UDP-N-acetylglucosamine--dolichyl-phosphate N-acetylglucosaminephosphotransferase (Dpagt1), Mus musculus [P42867]

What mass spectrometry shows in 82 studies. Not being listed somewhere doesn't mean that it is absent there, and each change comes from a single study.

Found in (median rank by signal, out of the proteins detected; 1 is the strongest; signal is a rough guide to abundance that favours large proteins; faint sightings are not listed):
- subcutaneous adipose tissue — rank 2500 of 8700 (1 study)
- pancreas — rank 2400 of 7400 (2 studies, 1800 to 3000)
- cardiomyocytes — rank 2100 of 5500 (1 study)
- liver sinusoidal endothelial cells — rank 2400 of 6500 (1 study)
- visceral adipose tissue — rank 2900 of 8700 (1 study)
- intestinal epithelial cells — rank 2800 of 7300 (1 study)
- IMG microglial cells — rank 2900 of 7700 (2 studies, 2800 to 3000)
- colon epithelial cells — rank 2400 of 4700 (1 study)
- Th2 cells — rank 3000 of 7100 (1 study)
- liver-recruited macrophages — rank 2500 of 4600 (1 study)
- microglia — rank 3300 of 7200 (4 studies, 2700 to 3800)
- dorsal root ganglion — rank 3400 of 7600 (2 studies, 3400 to 3500)
- NSC-34 cells — rank 3200 of 6300 (1 study)
- small intestine epithelium — rank 2800 of 4900 (1 study)
- kidney tubules — rank 3200 of 6100 (2 studies, 3000 to 3400)
- heart — rank 3200 of 6000 (1 study)
- colon epithelium (Mus musculus with Citrobacter rodentium) — rank 3400 of 6300 (1 study)
- kidney — rank 3400 of 6300 (2 studies, 2300 to 4500)
- bone marrow inflammatory monocytes — rank 3500 of 6700 (1 study)
- spinal cord macrophages — rank 4000 of 8400 (1 study)
- hematopoietic progenitor cells — rank 3600 of 6600 (1 study)
- CD4+ T cells — rank 3800 of 7400 (3 studies, 2800 to 4100)
- brown adipose tissue — rank 4000 of 7900 (1 study)
- lung — rank 4100 of 8400 (5 studies, 2800 to 5200)
- liver — rank 3700 of 6400 (18 studies, middle half 3300 to 4100)
- colon — rank 4500 of 9400 (2 studies, 3700 to 5200)
- cortical astrocytes — rank 3700 of 6500 (1 study)
- intestine — rank 4100 of 8000 (1 study)
- RAW264.7 cells — rank 3400 of 4900 (1 study)
- N9 microglia — rank 3900 of 6300 (1 study)
- gonadal white adipocytes — rank 4300 of 7600 (1 study)
- brain endothelial cells — rank 4200 of 7200 (1 study)
- pancreatic islets — rank 4600 of 8400 (3 studies, 3500 to 4800)
- thoracic aorta — rank 4500 of 7900 (1 study)
- hepatocytes — rank 4300 of 7100 (2 studies, 3800 to 4800)
- NIH-3T3 cells — rank 4300 of 6800 (1 study)
- stomach — rank 4600 of 7700 (1 study)
- BV-2 cells — rank 4700 of 8100 (1 study)
- kidney glomerulus — rank 4900 of 8800 (1 study)
- retina — rank 4500 of 7300 (1 study)
- bone marrow-derived macrophages — rank 4500 of 7200 (2 studies, 4200 to 4700)
- cardiac outflow tract — rank 4300 of 6200 (1 study)
- embryo head — rank 4700 of 7400 (1 study)
- primary neurons — rank 5200 of 9200 (1 study)
- cultured microglia — rank 4700 of 7000 (1 study)
- embryonic fibroblasts — rank 5200 of 8600 (2 studies, 4900 to 5500)
- B16-F10 cells — rank 4900 of 7400 (1 study)
- fibroblasts — rank 5300 of 7900 (1 study)
- T cells — rank 5200 of 7400 (1 study)
- brain — rank 6100 of 9900 (1 study)

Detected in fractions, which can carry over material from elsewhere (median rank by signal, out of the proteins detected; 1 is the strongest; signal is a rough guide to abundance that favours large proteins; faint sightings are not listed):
- bone marrow, membranes — rank 2300 of 8500 (1 study)
- brain microvessels, microvascular fragments — rank 2500 of 9100 (1 study)

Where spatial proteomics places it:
- endoplasmic reticulum and golgi apparatus — E14TG2a cells

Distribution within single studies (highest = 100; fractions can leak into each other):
- fractions of 4T1 cells: 2800 g pellet 100, motile vesicles 87, blebbisomes 34, large extracellular vesicles 24, down to small extracellular vesicles 3

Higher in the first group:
- anti-CD40 + IL-4 (40 h) vs naive — B cells purified from lymph nodes of adult C57BL/6 mice — 2.4× (n=3)
- anti-IgM + IL-4 (40 h) vs naive — B cells purified from lymph nodes of adult C57BL/6 mice — 2.3× (n=3)
- Compound 27 Elovl1 inhibitor (7 days) vs vehicle — membrane fraction of bone marrow cells from INR leukemic mice co-cultured with bone marrow endothelial cells — 1.7× (n=3)
- Usp30 knockout vs wild type, both restimulated with anti-CD3 for 4.5 h — in vitro activated cytotoxic T lymphocytes from mouse, maintained in IL-2 — 1.5× (n=4)
- Ctu1 knockout vs control, both with 50 nM rapamycin — mouse EPP2 pancreatic cancer cells with doxycycline-induced Cas9 — 1.7× (n=5)
- Elp3 knockout vs control, both with 50 nM rapamycin — mouse EPP2 pancreatic cancer cells with doxycycline-induced Cas9 — 1.6× (n=5)
- 50 nM rapamycin (40 h) vs DMSO in Ctu1 knockout cells — mouse EPP2 pancreatic cancer cells with doxycycline-induced Cas9 — 1.6× (n=5)
- APP NL-G-F knock-in vs wild type, 12 months old — CD11b-positive microglia isolated from cerebrum of mice — 1.8× (n=3)
- cerulein-induced acute pancreatitis vs sham — pancreas of mice — 1.7× (n=6)

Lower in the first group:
- TLR9 ligand added vs none, in wild-type B cells stimulated with anti-IgM and anti-CD40 — splenic CD23+ B cells from mice, purified and stimulated in vitro — 1.4× (n=4)
- anti-IgM + anti-CD40 (40 h) vs naive — B cells purified from lymph nodes of adult C57BL/6 mice — 3.6× (n=3)
- 4 weeks vs 1 week of age — kidney of C57BL/6J mice — 1.6× (n=10)

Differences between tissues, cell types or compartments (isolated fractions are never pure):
- MoVes vs small EVs — extracellular vesicles from mouse 4T1 breast cancer cells — 31× higher (n=3)
- MoVes vs large EVs — extracellular vesicles from mouse 4T1 breast cancer cells — 3.1× higher (n=3)
- brain capillary fraction vs whole brain lysate — Mus musculus — 4.7× higher (n=4)